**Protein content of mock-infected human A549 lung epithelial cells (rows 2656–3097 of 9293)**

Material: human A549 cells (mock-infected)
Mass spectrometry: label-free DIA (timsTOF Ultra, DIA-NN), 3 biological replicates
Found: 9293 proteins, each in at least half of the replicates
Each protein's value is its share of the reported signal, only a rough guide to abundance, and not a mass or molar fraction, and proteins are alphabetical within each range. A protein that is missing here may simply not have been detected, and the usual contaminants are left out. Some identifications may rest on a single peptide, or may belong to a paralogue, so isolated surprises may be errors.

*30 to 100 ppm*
AP2-associated protein kinase 1 (AAK1) [Q2M2I8]
Abl interactor 1 (ABI1) [Q8IZP0]
Acylphosphatase-1 (ACYP1) [P07311]
2-aminoethanethiol dioxygenase (ADO) [Q96SZ5]
ATPase family gene 2 protein homolog A (AFG2A) [Q8NB90]
N(4)-(beta-N-acetylglucosaminyl)-L-asparaginase (AGA) [P20933]
Arf-GAP domain and FG repeat-containing protein 1 (AGFG1) [P52594]
A-kinase anchor protein 1, mitochondrial (AKAP1) [Q92667]
A-kinase anchor protein 8-like (AKAP8L) [Q9ULX6]
Alpha-1,2-mannosyltransferase ALG9 (ALG9) [Q9H6U8]
AMP deaminase 2 (AMPD2) [Q01433]
Anaphase-promoting complex subunit 1 (ANAPC1) [Q9H1A4]
Anaphase-promoting complex subunit 7 (ANAPC7) [Q9UJX3]
Ankyrin repeat domain-containing protein 30A (ANKRD30A) [Q9BXX3]
Anoctamin-10 (ANO10) [Q9NW15]
Anoctamin-6 (ANO6) [Q4KMQ2]
Methylthioribulose-1-phosphate dehydratase (APIP) [Q96GX9]
Apolipoprotein L4 (APOL4) [Q9BPW4]
ADP-ribosylation factor GTPase-activating protein 2 (ARFGAP2) [Q8N6H7]
ADP-ribosylation factor GTPase-activating protein 3 (ARFGAP3) [Q9NP61]
Rho GTPase-activating protein 17 (ARHGAP17) [Q68EM7]
ADP-ribosylation factor-like protein 6-interacting protein 1 (ARL6IP1) [Q15041]
Armadillo repeat-containing protein 1 (ARMC1) [Q9NVT9]
Damage-control phosphatase ARMT1 (ARMT1) [Q9H993]
Arpin (ARPIN) [Q7Z6K5]
Arrestin domain-containing protein 1 (ARRDC1) [Q8N5I2]
Activating signal cointegrator 1 complex subunit 1 (ASCC1) [Q8N9N2]
Probable bifunctional dTTP/UTP pyrophosphatase/methyltransferase protein (ASMTL) [O95671]
Outer mitochondrial transmembrane helix translocase (ATAD1) [Q8NBU5]
ATPase family AAA domain-containing protein 2 (ATAD2) [Q6PL18]
Arginyl-tRNA--protein transferase 1 (ATE1) [O95260]
Endoplasmic reticulum transmembrane helix translocase (ATP13A1) [Q9HD20]
Sodium/potassium-transporting ATPase subunit beta-3 (ATP1B3) [P54709]
V-type proton ATPase subunit D (ATP6V1D) [Q9Y5K8]
ATP synthase mitochondrial F1 complex assembly factor 1 (ATPAF1) [Q5TC12]
ATR-interacting protein (ATRIP) [Q8WXE1]
Basal cell adhesion molecule (BCAM) [P50895]
Branched-chain-amino-acid aminotransferase, mitochondrial (BCAT2) [O15382]
Bcl-2-like protein 13 (BCL2L13) [Q9BXK5]
Ribosome biogenesis protein BMS1 homolog (BMS1) [Q14692]
BLOC-1-related complex subunit 5 (BORCS5) [Q969J3]
Serine hydrolase BPHL (BPHL) [Q86WA6]
Golgi-resident adenosine 3',5'-bisphosphate 3'-phosphatase (BPNT2) [Q9NX62]
Bromodomain-containing protein 3 (BRD3) [Q15059]
Bromodomain-containing protein 4 (BRD4) [O60885]
Ribosome biogenesis protein BRX1 homolog (BRIX1) [Q8TDN6]
Bromodomain and WD repeat-containing protein 3 (BRWD3) [Q6RI45]
UPF0696 protein C11orf68 (C11orf68) [Q9H3H3]
Calcium/calmodulin-dependent protein kinase type 1 (CAMK1) [Q14012]
Probable cysteine--tRNA ligase, mitochondrial (CARS2) [Q9HA77]
Caspase-7 (CASP7) [P55210]
Coiled-coil domain-containing protein 43 (CCDC43) [Q96MW1]
ADP-ribosyl cyclase/cyclic ADP-ribose hydrolase 1 (CD38) [P28907]
Lymphocyte function-associated antigen 3 (CD58) [P19256]
CD99 antigen (CD99) [P14209]
Translation initiation factor eIF2 assembly protein (CDC123) [O75794]
Cell division cycle protein 16 homolog (CDC16) [Q13042]
Cyclin-dependent kinase 5 (CDK5) [Q00535]
CDK5 regulatory subunit-associated protein 3 (CDK5RAP3) [Q96JB5]
CCAAT/enhancer-binding protein beta (CEBPB) [P17676]
Cell surface hyaluronidase CEMIP2 (CEMIP2) [Q9UHN6]
Major centromere autoantigen B (CENPB) [P07199]
Centromere protein F (CENPF) [P49454]
Craniofacial development protein 1 (CFDP1) [Q9UEE9]
Complement factor H (CFH) [P08603]
CGG triplet repeat-binding protein 1 (CGGBP1) [Q9UFW8]
Chromosome alignment-maintaining phosphoprotein 1 (CHAMP1) [Q96JM3]
MICOS complex subunit MIC25 (CHCHD6) [Q9BRQ6]
Protein CIP2A (CIP2A) [Q8TCG1]
Cyclin-dependent kinases regulatory subunit 1 (CKS1B) [P61024]
Mitochondrial disaggregase (CLPB) [Q9H078]
COX assembly mitochondrial protein homolog (CMC1) [Q7Z7K0]
Metal transporter CNNM1 (CNNM1) [Q9NRU3]
Protein canopy homolog 3 (CNPY3) [Q9BT09]
COMM domain-containing protein 10 (COMMD10) [Q9Y6G5]
COMM domain-containing protein 2 (COMMD2) [Q86X83]
COP9 signalosome complex subunit 7a (COPS7A) [Q9UBW8]
Atypical kinase COQ8B, mitochondrial (COQ8B) [Q96D53]
Cysteine and glycine-rich protein 2 (CSRP2) [Q16527]
CWF19-like protein 1 (CWF19L1) [Q69YN2]
DDB1- and CUL4-associated factor 8 (DCAF8) [Q5TAQ9]
Dynactin subunit 6 (DCTN6) [O00399]
DCN1-like protein 1 (DCUN1D1) [Q96GG9]
Probable ATP-dependent RNA helicase DDX41 (DDX41) [Q9UJV9]
ATP-dependent RNA helicase DDX50 (DDX50) [Q9BQ39]
ATP-dependent RNA helicase DHX8 (DHX8) [Q14562]
Death-inducer obliterator 1 (DIDO1) [Q9BTC0]
Disco-interacting protein 2 homolog B (DIP2B) [Q9P265]
Disks large homolog 1 (DLG1) [Q12959]
DNA methyltransferase 1-associated protein 1 (DMAP1) [Q9NPF5]
DnaJ homolog subfamily B member 12 (DNAJB12) [Q9NXW2]
DnaJ homolog subfamily C member 3 (DNAJC3) [Q13217]
DnaJ homolog subfamily C member 5 (DNAJC5) [Q9H3Z4]
DNA (cytosine-5)-methyltransferase 1 (DNMT1) [P26358]
Dedicator of cytokinesis protein 9 (DOCK9) [Q9BZ29]
Protein DPCD (DPCD) [Q9BVM2]
tRNA-dihydrouridine(47) synthase [NAD(P)(+)]-like (DUS3L) [Q96G46]
Dynein light chain Tctex-type 3 (DYNLT3) [P51808]
EH domain-binding protein 1 (EHBP1) [Q8NDI1]
EH domain-containing protein 3 (EHD3) [Q9NZN3]
Eukaryotic translation initiation factor 1A, Y-chromosomal (EIF1AY) [O14602]
Translation initiation factor eIF2B subunit delta (EIF2B4) [Q9UI10]
Elongator complex protein 1 (ELP1) [O95163]
ER membrane protein complex subunit 8 (EMC8) [O43402]
Echinoderm microtubule-associated protein-like 1 (EML1) [O00423]
Epidermal growth factor receptor kinase substrate 8 (EPS8) [Q12929]
Exosome complex component 10 (EXOSC10) [Q01780]
Exosome complex component RRP4 (EXOSC2) [Q13868]
Exosome complex component RRP42 (EXOSC7) [Q15024]
Exosome complex component RRP45 (EXOSC9) [Q06265]
Fanconi anemia group I protein (FANCI) [Q9NVI1]
Adrenodoxin, mitochondrial (FDX1) [P10109]
Peptidyl-prolyl cis-trans isomerase FKBP11 (FKBP11) [Q9NYL4]
FK506-binding protein 15 (FKBP15) [Q5T1M5]
Fragile X messenger ribonucleoprotein 1 (FMR1) [Q06787]
Fibronectin (FN1) [P02751]
Fibronectin type-III domain-containing protein 3A (FNDC3A) [Q9Y2H6]
Tissue alpha-L-fucosidase (FUCA1) [P04066]
FYVE and coiled-coil domain-containing protein 1 (FYCO1) [Q9BQS8]
Large ribosomal subunit protein mL64 (GADD45GIP1) [Q8TAE8]
GTPase-activating protein and VPS9 domain-containing protein 1 (GAPVD1) [Q14C86]
Transcriptional repressor p66-beta (GATAD2B) [Q8WXI9]
Golgi-specific brefeldin A-resistance guanine nucleotide exchange factor 1 (GBF1) [Q92538]
Golgi to ER traffic protein 4 homolog (GET4) [Q7L5D6]
ADP-ribosylation factor-binding protein GGA3 (GGA3) [Q9NZ52]
GRB10-interacting GYF protein 1 (GIGYF1) [O75420]
GRB10-interacting GYF protein 2 (GIGYF2) [Q6Y7W6]
DNA replication complex GINS protein PSF2 (GINS2) [Q9Y248]
ARF GTPase-activating protein GIT1 (GIT1) [Q9Y2X7]
Golgin subfamily A member 2 (GOLGA2) [Q08379]
Golgin subfamily A member 4 (GOLGA4) [Q13439]
Golgi phosphoprotein 3-like (GOLPH3L) [Q9H4A5]
Golgi reassembly-stacking protein 1 (GORASP1) [Q9BQQ3]
Glycerophosphocholine phosphodiesterase GPCPD1 (GPCPD1) [Q9NPB8]
Glycerol-3-phosphate dehydrogenase 1-like protein (GPD1L) [Q8N335]
Protein Aster-B (GRAMD1B) [Q3KR37]
GRIP1-associated protein 1 (GRIPAP1) [Q4V328]
Gasdermin-D (GSDMD) [P57764]
Glutathione S-transferase C-terminal domain-containing protein (GSTCD) [Q8NEC7]
General transcription factor 3C polypeptide 3 (GTF3C3) [Q9Y5Q9]
General transcription factor 3C polypeptide 4 (GTF3C4) [Q9UKN8]
Histidine--tRNA ligase, mitochondrial (HARS2) [P49590]
Protein deacetylase HDAC6 (HDAC6) [Q9UBN7]
Guanosine-3',5'-bis(diphosphate) 3'-pyrophosphohydrolase MESH1 (HDDC3) [Q8N4P3]
HEAT repeat-containing protein 3 (HEATR3) [Q7Z4Q2]
HLA class I histocompatibility antigen, C alpha chain (HLA-C) [P10321]
Putative HLA class I histocompatibility antigen, alpha chain H (HLA-H) [P01893]
High mobility group nucleosome-binding domain-containing protein 5 (HMGN5) [P82970]
Protein Hook homolog 3 (HOOK3) [Q86VS8]
BLOC-2 complex member HPS6 (HPS6) [Q86YV9]
HCLS1-binding protein 3 (HS1BP3) [Q53T59]
Inactive hydroxysteroid dehydrogenase-like protein 1 (HSDL1) [Q3SXM5]
Isoamyl acetate-hydrolyzing esterase 1 homolog (IAH1) [Q2TAA2]
NF-kappa-B essential modulator (IKBKG) [Q9Y6K9]
U3 small nucleolar ribonucleoprotein protein IMP4 (IMP4) [Q96G21]
Integrator complex subunit 13 (INTS13) [Q9NVM9]
Integrator complex subunit 3 (INTS3) [Q68E01]
Interferon regulatory factor 3 (IRF3) [Q14653]
Iron-sulfur cluster assembly enzyme ISCU (ISCU) [Q9H1K1]
Ubiquitin-like protein ISG15 (ISG15) [P05161]
Inositol-3-phosphate synthase 1 (ISYNA1) [Q9NPH2]
Integrin alpha-6 (ITGA6) [P23229]
Influenza virus NS1A-binding protein (IVNS1ABP) [Q9Y6Y0]
KN motif and ankyrin repeat domain-containing protein 2 (KANK2) [Q63ZY3]
ER lumen protein-retaining receptor 2 (KDELR2) [P33947]
Lysine-specific demethylase 3B (KDM3B) [Q7LBC6]
Kinesin-like protein KIF3B (KIF3B) [O15066]
Kinesin light chain 2 (KLC2) [Q9H0B6]
Importin subunit alpha-4 (KPNA3) [O00505]
La-related protein 7 (LARP7) [Q4G0J3]
Lipid droplet-associated hydrolase (LDAH) [Q9H6V9]
Inner nuclear membrane protein Man1 (LEMD3) [Q9Y2U8]
RNA polymerase-associated protein LEO1 (LEO1) [Q8WVC0]
LIM domain and actin-binding protein 1 (LIMA1) [Q9UHB6]
LIM and calponin homology domains-containing protein 1 (LIMCH1) [Q9UPQ0]
Prolow-density lipoprotein receptor-related protein 1 (LRP1) [Q07954]
Low-density lipoprotein receptor-related protein 6 (LRP6) [O75581]
Leucine-rich repeat flightless-interacting protein 2 (LRRFIP2) [Q9Y608]
Cell growth-regulating nucleolar protein (LYAR) [Q9NX58]
Mitotic spindle assembly checkpoint protein MAD2A (MAD2L1) [Q13257]
Lysosomal alpha-mannosidase (MAN2B1) [O00754]
Alpha-mannosidase 2C1 (MAN2C1) [Q9NTJ4]
Mitogen-activated protein kinase kinase kinase 4 (MAP3K4) [Q9Y6R4]
Microtubule-associated protein RP/EB family member 2 (MAPRE2) [Q15555]
Membrane-bound transcription factor site-2 protease (MBTPS2) [O43462]
NADP-dependent malic enzyme, mitochondrial (ME3) [Q16798]
MTOR-associated protein MEAK7 (MEAK7) [Q6P9B6]
RNA N(6)-adenosine-methyltransferase METTL16 (METTL16) [Q86W50]
MICOS complex subunit MIC13 (MICOS13) [Q5XKP0]
Calcium uptake protein 1, mitochondrial (MICU1) [Q9BPX6]
Mitochondrial intermediate peptidase (MIPEP) [Q99797]
Protein MIX23 (MIX23) [Q4VC31]
ER membrane protein complex subunit 5 (MMGT1) [Q8N4V1]
Mortality factor 4-like protein 2 (MORF4L2) [Q15014]
Helicase MOV-10 (MOV10) [Q9HCE1]
U3 small nucleolar ribonucleoprotein protein MPP10 (MPHOSPH10) [O00566]
Mannose-6-phosphate isomerase (MPI) [P34949]
rRNA methyltransferase 1, mitochondrial (MRM1) [Q6IN84]
rRNA methyltransferase 2, mitochondrial (MRM2) [Q9UI43]
Large ribosomal subunit protein uL16m (MRPL16) [Q9NX20]
Large ribosomal subunit protein uL18m (MRPL18) [Q9H0U6]
Large ribosomal subunit protein uL2m (MRPL2) [Q5T653]
Large ribosomal subunit protein bL20m (MRPL20) [Q9BYC9]
Large ribosomal subunit protein bL21m (MRPL21) [Q7Z2W9]
Large ribosomal subunit protein uL30m (MRPL30) [Q8TCC3]
Large ribosomal subunit protein mL48 (MRPL48) [Q96GC5]
Large ribosomal subunit protein mL50 (MRPL50) [Q8N5N7]
Large ribosomal subunit protein mL54 (MRPL54) [Q6P161]
Large ribosomal subunit protein mL55 (MRPL55) [Q7Z7F7]
Large ribosomal subunit protein mL66 (MRPS18A) [Q9NVS2]
Small ribosomal subunit protein mS25 (MRPS25) [P82663]
Large ribosomal subunit protein mL65 (MRPS30) [Q9NP92]
Small ribosomal subunit protein mS34 (MRPS34) [P82930]
Small ribosomal subunit protein uS5m (MRPS5) [P82675]
Metaxin-1 (MTX1) [Q13505]
Gamma-soluble NSF attachment protein (NAPG) [Q99747]
Asparaginyl-tRNA synthetase (NARS2) [Q96I59]
Nibrin (NBN) [O60934]
Condensin complex subunit 3 (NCAPG) [Q9BPX3]
Nuclear cap-binding protein subunit 3 (NCBP3) [Q53F19]
NADH dehydrogenase [ubiquinone] 1 alpha subcomplex subunit 11 (NDUFA11) [Q86Y39]
NADH dehydrogenase [ubiquinone] 1 alpha subcomplex subunit 7 (NDUFA7) [O95182]
NADH dehydrogenase [ubiquinone] 1 alpha subcomplex subunit 8 (NDUFA8) [P51970]
NADH dehydrogenase [ubiquinone] 1 beta subcomplex subunit 6 (NDUFB6) [O95139]
NADH dehydrogenase [ubiquinone] 1 subunit C2 (NDUFC2) [O95298]
Ubiquitin-like protein NEDD8 (NEDD8) [Q15843]
NFU1 iron-sulfur cluster scaffold homolog, mitochondrial (NFU1) [Q9UMS0]
Neuroguidin (NGDN) [Q8NEJ9]
60S ribosomal export protein NMD3 (NMD3) [Q96D46]
Nucleoside diphosphate kinase B (NME2) [P22392]
Nucleoside diphosphate kinase, mitochondrial (NME4) [O00746]
NmrA-like family domain-containing protein 1 (NMRAL1) [Q9HBL8]
Nucleolar complex protein 4 homolog (NOC4L) [Q9BVI4]
Ribosome biogenesis protein NOP53 (NOP53) [Q9NZM5]
Glucocorticoid receptor (NR3C1) [P04150]
Cytosolic 5'-nucleotidase 3A (NT5C3A) [Q9H0P0]
5'-nucleotidase domain-containing protein 2 (NT5DC2) [Q9H857]
5'-nucleotidase domain-containing protein 3 (NT5DC3) [Q86UY8]
FMR1-interacting protein NUFIP2 (NUFIP2) [Q7Z417]
Nuclear pore complex protein Nup153 (NUP153) [P49790]
Nucleoporin NUP188 (NUP188) [Q5SRE5]
Nucleoporin p54 (NUP54) [Q7Z3B4]
Nuclear pore glycoprotein p62 (NUP62) [P37198]
Nuclear valosin-containing protein-like (NVL) [O15381]
Opioid growth factor receptor (OGFR) [Q9NZT2]
Optic atrophy 3 protein (OPA3) [Q9H6K4]
Optineurin (OPTN) [Q96CV9]
Oxysterol-binding protein-related protein 9 (OSBPL9) [Q96SU4]
Prolyl 3-hydroxylase 1 (P3H1) [Q32P28]
Protein kinase C and casein kinase substrate in neurons protein 3 (PACSIN3) [Q9UKS6]
p21-activated protein kinase-interacting protein 1 (PAK1IP1) [Q9NWT1]
POZ-, AT hook-, and zinc finger-containing protein 1 (PATZ1) [Q9HBE1]
PCI domain-containing protein 2 (PCID2) [Q5JVF3]
Phosphatidylcholine transfer protein (PCTP) [Q9UKL6]
Myomegalin (PDE4DIP) [Q5VU43]
PDZ and LIM domain protein 7 (PDLIM7) [Q9NR12]
Peroxisomal membrane protein 11B (PEX11B) [O96011]
Peroxisomal biogenesis factor 3 (PEX3) [P56589]
Polyhomeotic-like protein 1 (PHC1) [P78364]
PHD finger protein 14 (PHF14) [O94880]
PHD finger protein 3 (PHF3) [Q92576]
PH-interacting protein (PHIP) [Q8WWQ0]
Phosphorylase b kinase regulatory subunit alpha, skeletal muscle isoform (PHKA1) [P46020]
Phosphorylase b kinase regulatory subunit beta (PHKB) [Q93100]
Phosphatidylinositol 4-kinase type 2-alpha (PI4K2A) [Q9BTU6]
Phosphatidylinositol 4-kinase alpha (PI4KA) [P42356]
GPI ethanolamine phosphate transferase 2, catalytic subunit (PIGG) [Q5H8A4]
GPI-anchor transamidase component PIGT (PIGT) [Q969N2]
Phosphatidylinositol 4-phosphate 3-kinase C2 domain-containing subunit alpha (PIK3C2A) [O00443]
Phosphatidylinositol 5-phosphate 4-kinase type-2 beta (PIP4K2B) [P78356]
Phospholipase D2 (PLD2) [O14939]
Pleckstrin homology domain-containing family A member 5 (PLEKHA5) [Q9HAU0]
Phospholipid phosphatase 2 (PLPP2) [O43688]
Patatin-like phospholipase domain-containing protein 6 (PNPLA6) [Q8IY17]
Podocalyxin (PODXL) [O00592]
Protein POF1B (POF1B) [Q8WVV4]
DNA polymerase delta subunit 3 (POLD3) [Q15054]
DNA polymerase epsilon catalytic subunit A (POLE) [Q07864]
DNA-directed RNA polymerase I subunit RPA1 (POLR1A) [O95602]
DNA-directed RNA polymerase II subunit RPB3 (POLR2C) [P19387]
DNA-directed RNA polymerase III subunit RPC3 (POLR3C) [Q9BUI4]
DNA-directed RNA polymerase, mitochondrial (POLRMT) [O00411]
Suppressor of SWI4 1 homolog (PPAN) [Q9NQ55]
Peptidyl-prolyl cis-trans isomerase G (PPIG) [Q13427]
Protein phosphatase 1A (PPM1A) [P35813]
Nuclear inhibitor of protein phosphatase 1 (PPP1R8) [Q12972]
Serine/threonine-protein phosphatase 2A 56 kDa regulatory subunit gamma isoform (PPP2R5C) [Q13362]
Serine/threonine-protein phosphatase 4 regulatory subunit 2 (PPP4R2) [Q9NY27]
Guanine nucleotide-exchange factor SEC12 (PREB) [Q9HCU5]
Protein kinase C iota type (PRKCI) [P41743]
Protein arginine N-methyltransferase 3 (PRMT3) [O60678]
Major prion protein (PRNP) [P04156]
Phosphoribosyl pyrophosphate synthase-associated protein 2 (PRPSAP2) [O60256]
Protein PRRC1 (PRRC1) [Q96M27]
Protein PRRC2A (PRRC2A) [P48634]
Presenilin-1 (PSEN1) [P49768]
Phosphoserine phosphatase (PSPH) [P78330]
Prostaglandin G/H synthase 2 (PTGS2) [P35354]
Focal adhesion kinase 1 (PTK2) [Q05397]
Tyrosine-protein phosphatase non-receptor type 2 (PTPN2) [P17706]
Transcriptional regulator protein Pur-beta (PURB) [Q96QR8]
Pyrroline-5-carboxylate reductase 1, mitochondrial (PYCR1) [P32322]
Glutamyl-tRNA(Gln) amidotransferase subunit A, mitochondrial (QRSL1) [Q9H0R6]
Queuine tRNA-ribosyltransferase accessory subunit 2 (QTRT2) [Q9H974]
Ras-related protein Rab-32 (RAB32) [Q13637]
Ras-related protein Rab-3D (RAB3D) [O95716]
Rab GTPase-binding effector protein 1 (RABEP1) [Q15276]
Rab GTPase-activating protein 1 (RABGAP1) [Q9Y3P9]
RNA-binding protein 26 (RBM26) [Q5T8P6]
RNA-binding protein 42 (RBM42) [Q9BTD8]
RNA-binding protein 47 (RBM47) [A0AV96]
RNA-binding motif, single-stranded-interacting protein 1 (RBMS1) [P29558]
RNA-binding motif, single-stranded-interacting protein 2 (RBMS2) [Q15434]
RNA-binding protein with multiple splicing (RBPMS) [Q93062]
E3 ubiquitin-protein ligase RBX1 (RBX1) [P62877]
REST corepressor 1 (RCOR1) [Q9UKL0]
Retinol dehydrogenase 11 (RDH11) [Q8TC12]
Retinol dehydrogenase 14 (RDH14) [Q9HBH5]
Replication factor C subunit 4 (RFC4) [P35249]
Replication factor C subunit 5 (RFC5) [P40937]
Mitochondrial Rho GTPase 2 (RHOT2) [Q8IXI1]
Ribosomal oxygenase 1 (RIOX1) [Q9H6W3]
Ribonuclease H2 subunit A (RNASEH2A) [O75792]
E3 ubiquitin-protein ligase BRE1B (RNF40) [O75150]
Rho-associated protein kinase 1 (ROCK1) [Q13464]
RPA-interacting protein (RPAIN) [Q86UA6]
Ribulose-phosphate 3-epimerase (RPE) [Q96AT9]
Ribosomal protein uL30-like (RPL7L1) [Q6DKI1]
Ras-related GTP-binding protein A (RRAGA) [Q7L523]
Ribosomal RNA-processing protein 7 homolog A (RRP7A) [Q9Y3A4]
RNA polymerase-associated protein RTF1 homolog (RTF1) [Q92541]
Replication termination factor 2 (RTF2) [Q9BY42]
Rhotekin (RTKN) [Q9BST9]
Specifically androgen-regulated gene protein (SARG) [Q9BW04]
SCAN domain-containing protein 1 (SCAND1) [P57086]
Saccharopine dehydrogenase-like oxidoreductase (SCCPDH) [Q8NBX0]
Splicing regulator SDE2 (SDE2) [Q6IQ49]
Succinate dehydrogenase [ubiquinone] cytochrome b small subunit, mitochondrial (SDHD) [O14521]
Septin-8 (SEPTIN8) [Q92599]
Actin-histidine N-methyltransferase (SETD3) [Q86TU7]
Endophilin-B1 (SH3GLB1) [Q9Y371]
Endophilin-B2 (SH3GLB2) [Q9NR46]
SH3 and PX domain-containing protein 2B (SH3PXD2B) [A1X283]
SHC-transforming protein 1 (SHC1) [P29353]
Paired amphipathic helix protein Sin3a (SIN3A) [Q96ST3]
NAD-dependent protein deacetylase sirtuin-2 (SIRT2) [Q8IXJ6]
Superkiller complex protein 3 (SKIC3) [Q6PGP7]
Long-chain fatty acid transport protein 4 (SLC27A4) [Q6P1M0]
Schlafen family member 5 (SLFN5) [Q08AF3]
Stromal membrane-associated protein 1 (SMAP1) [Q8IYB5]
SWI/SNF-related matrix-associated actin-dependent regulator of chromatin subfamily B member 1 (SMARCB1) [Q12824]
Survival of motor neuron-related-splicing factor 30 (SMNDC1) [O75940]
Vacuolar-sorting protein SNF8 (SNF8) [Q96H20]
Small nuclear ribonucleoprotein F (SNRPF) [P62306]
SNW domain-containing protein 1 (SNW1) [Q13573]
Sorting nexin-17 (SNX17) [Q15036]
Sorting nexin-27 (SNX27) [Q96L92]
Vinexin (SORBS3) [O60504]
Spartin (SPART) [Q8N0X7]
SPATS2-like protein (SPATS2L) [Q9NUQ6]
Signal peptidase complex subunit 1 (SPCS1) [Q9Y6A9]
Cytospin-B (SPECC1) [Q5M775]
Cytospin-A (SPECC1L) [Q69YQ0]
Kunitz-type protease inhibitor 2 (SPINT2) [O43291]
Osteopontin (SPP1) [P10451]
Serine palmitoyltransferase 2 (SPTLC2) [O15270]
SLIT-ROBO Rho GTPase-activating protein 1 (SRGAP1) [Q7Z6B7]
Serine racemase (SRR) [Q9GZT4]
Serine/arginine repetitive matrix protein 1 (SRRM1) [Q8IYB3]
Protein phosphatase Slingshot homolog 3 (SSH3) [Q8TE77]
STAM-binding protein (STAMBP) [O95630]
Serine/threonine-protein kinase 3 (STK3) [Q13188]
Striatin (STRN) [O43815]
Striatin-3 (STRN3) [Q13033]
Syntaxin-5 (STX5) [Q13190]
Syntaxin-binding protein 1 (STXBP1) [P61764]
Syntaxin-binding protein 2 (STXBP2) [Q15833]
Sulfotransferase 1A1 (SULT1A1) [P50225]
Synaptopodin (SYNPO) [Q8N3V7]
E3 ubiquitin-protein ligase synoviolin (SYVN1) [Q86TM6]
Transport and Golgi organization protein 6 homolog (TANGO6) [Q9C0B7]
Serine/threonine-protein kinase TAO3 (TAOK3) [Q9H2K8]
TBC1 domain family member 2A (TBC1D2) [Q9BYX2]
TBC1 domain family member 5 (TBC1D5) [Q92609]
TBC1 domain family member 9B (TBC1D9B) [Q66K14]
Protein THEM6 (THEM6) [Q8WUY1]
THO complex subunit 5 (THOC5) [Q13769]
Thymocyte nuclear protein 1 (THYN1) [Q9P016]
Transducin-like enhancer protein 1 (TLE1) [Q04724]
Transmembrane protein 11, mitochondrial (TMEM11) [P17152]
Transmembrane protein 160 (TMEM160) [Q9NX00]
Target of Myb1 membrane trafficking protein (TOM1) [O60784]
Torsin-1A (TOR1A) [O14656]
Torsin-1A-interacting protein 2 (TOR1AIP2) [Q8NFQ8]
TraB domain-containing protein (TRABD) [Q9H4I3]
Trafficking protein particle complex subunit 10 (TRAPPC10) [P48553]
E3 ubiquitin-protein ligase TRIM21 (TRIM21) [P19474]
Tripartite motif-containing protein 5 (TRIM5) [Q9C035]
tRNA (adenine(58)-N(1))-methyltransferase non-catalytic subunit TRM6 (TRMT6) [Q9UJA5]
Tetraspanin-4 (TSPAN4) [O14817]
Tetratricopeptide repeat protein 1 (TTC1) [Q99614]
Thioredoxin reductase 2, mitochondrial (TXNRD2) [Q9NNW7]
Thymidylate synthase (TYMS) [P04818]
Ubiquitin-associated protein 2 (UBAP2) [Q5T6F2]
Ubiquitin-associated and SH3 domain-containing protein B (UBASH3B) [Q8TF42]
Ubiquitin-conjugating enzyme E2 A (UBE2A) [P49459]
Ubiquitin/ISG15-conjugating enzyme E2 L6 (UBE2L6) [O14933]
Putative E3 ubiquitin-protein ligase UBR7 (UBR7) [Q8N806]
UDP-glucuronosyltransferase 1A7 (UGT1A7) [Q9HAW7]
BRCA1-A complex subunit RAP80 (UIMC1) [Q96RL1]
Protein unc-119 homolog B (UNC119B) [A6NIH7]
Uridine phosphorylase 1 (UPP1) [Q16831]
Nucleolar pre-ribosomal-associated protein 1 (URB1) [O60287]
Unconventional prefoldin RPB5 interactor 1 (URI1) [O94763]
Ubiquitin carboxyl-terminal hydrolase 11 (USP11) [P51784]
Ubiquitin carboxyl-terminal hydrolase 15 (USP15) [Q9Y4E8]
Ubiquitin carboxyl-terminal hydrolase 24 (USP24) [Q9UPU5]
Ubiquitin carboxyl-terminal hydrolase 3 (USP3) [Q9Y6I4]
U3 small nucleolar RNA-associated protein 6 homolog (UTP6) [Q9NYH9]
Protein VAC14 homolog (VAC14) [Q08AM6]
Guanine nucleotide exchange factor VAV2 (VAV2) [P52735]
Vacuolar ATPase assembly integral membrane protein VMA21 (VMA21) [Q3ZAQ7]
Vacuolar protein sorting-associated protein 16 homolog (VPS16) [Q9H269]
Vacuolar protein sorting-associated protein 33B (VPS33B) [Q9H267]
Vacuolar protein sorting-associated protein 51 homolog (VPS51) [Q9UID3]
Serine/threonine-protein kinase VRK2 (VRK2) [Q86Y07]
WW domain-binding protein 11 (WBP11) [Q9Y2W2]
WD repeat and FYVE domain-containing protein 1 (WDFY1) [Q8IWB7]
tRNA (guanine-N(7)-)-methyltransferase non-catalytic subunit WDR4 (WDR4) [P57081]
Pre-mRNA-splicing regulator WTAP (WTAP) [Q15007]
DNA repair protein XRCC1 (XRCC1) [P18887]
Protein YIPF4 (YIPF4) [Q9BSR8]
Protein YIPF6 (YIPF6) [Q96EC8]
Zinc finger CCCH domain-containing protein 13 (ZC3H13) [Q5T200]
Zinc finger CCCH domain-containing protein 14 (ZC3H14) [Q6PJT7]
Zinc finger CCCH domain-containing protein 4 (ZC3H4) [Q9UPT8]
Zinc finger CCCH-type antiviral protein 1-like (ZC3HAV1L) [Q96H79]
Zinc finger MIZ domain-containing protein 1 (ZMIZ1) [Q9ULJ6]
Zinc finger protein 346 (ZNF346) [Q9UL40]
Zinc finger protein 830 (ZNF830) [Q96NB3]
Zinc finger protein ZPR1 (ZPR1) [O75312]
Zyxin (ZYX) [Q15942]